Phosphatidylinositol 5-phosphate 4-kinase type-2 alpha (Pip4k2a) in Rattus norvegicus

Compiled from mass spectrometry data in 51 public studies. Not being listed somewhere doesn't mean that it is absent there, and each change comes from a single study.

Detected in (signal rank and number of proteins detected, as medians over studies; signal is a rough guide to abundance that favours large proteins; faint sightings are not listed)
spinal dorsal horn | no. 400 of 1700 (1 study)
spinal cord | no. 810 of 5500 (4 studies, 510 to 1400)
trigeminal ganglion | no. 820 of 4800 (1 study)
NR8383 cells | no. 1000 of 3700 (2 studies, 730 to 1300)
cerebellar white matter | no. 1200 of 4900 (1 study)
nucleus accumbens | no. 1400 of 5900 (2 studies, 1100 to 1600)
brain | no. 1000 of 3100 (8 studies, middle half 860 to 1300)
spleen | no. 940 of 2600 (1 study)
blood | no. 680 of 1400 (1 study)
neocortex | no. 1100 of 3300 (1 study)
NR8383 macrophages | no. 750 of 1300 (1 study)
hippocampus | no. 1500 of 4800 (7 studies, 960 to 2700)
thymus | no. 1400 of 3800 (1 study)
frontal cortex | no. 1800 of 5800 (2 studies, 1200 to 2400)
glomerulus | no. 1900 of 6200 (1 study)
cerebellum molecular layer | no. 2000 of 5100 (1 study)
kidney tubules | no. 2300 of 5900 (1 study)
cerebral cortex | no. 1900 of 3900 (1 study)
bone marrow mesenchymal stromal cells | no. 2700 of 7300 (1 study)
cultured neuronal cells | no. 2500 of 6300 (1 study)
INS-1E cells | no. 3500 of 10000 (1 study)
oligodendrocyte precursor cells | no. 2100 of 3400 (1 study)
cardiomyocytes | no. 2700 of 5500 (1 study)
INS-1 cells | no. 2600 of 5000 (1 study)
medial amygdala | no. 2600 of 4500 (1 study)
medial prefrontal cortex | no. 2700 of 4500 (1 study)
lateral septum | no. 2500 of 3800 (1 study)
neurointermediate lobe of pituitary | no. 3500 of 7400 (2 studies)
lung | no. 3200 of 5100 (3 studies, 1700 to 4100)
cortical neurons | no. 3200 of 4700 (1 study)
heart | no. 4100 of 6500 (2 studies, 3800 to 4500)
primitive heart tube | no. 4400 of 7100 (1 study)
heart primordium | no. 4400 of 7200 (1 study)

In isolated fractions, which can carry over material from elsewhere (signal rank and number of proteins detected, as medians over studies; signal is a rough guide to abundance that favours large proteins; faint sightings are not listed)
INS-1E cells, cytoplasm | no. 1600 of 6800 (1 study)

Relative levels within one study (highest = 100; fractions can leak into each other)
brain 100, spleen 46, skeletal muscle 23, lung 14, down to liver 5
fractions of INS-1E cells: cytoplasm 100, whole 32, nucleus 15, membranes 11

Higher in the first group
ATG5 knockout vs wild type, in rat PC12 cells (total cell lysate): 1.8-fold (n=3)

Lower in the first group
angiotumoroid (tumor cells plus microvascular fragments) vs microvascular fragment spheroid, in angiotumoroids of primary rat breast tumor cells co-cultured with adipose-derived microvascular fragments in low-attachment culture vs spheroids of rat adipose-derived microvascular fragments grown in low-attachment culture: 1.8-fold (n=4)

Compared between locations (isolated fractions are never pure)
brain vs liver, in Rattus norvegicus: quantified only in brain (n=3)
cytoplasm vs total lysate, in Rattus norvegicus INS-1E cells: 2.4-fold higher (n=3)
membrane fraction vs total lysate, in Rattus norvegicus INS-1E cells: 3.4-fold lower (n=3)
nucleus vs total lysate, in Rattus norvegicus INS-1E cells: 2.2-fold lower (n=3)
liver vs brain, in Rattus norvegicus: 22-fold lower (n=8, technical repeats)
skeletal muscle vs heart, in Rattus norvegicus: 2.3-fold higher (n=8, technical repeats)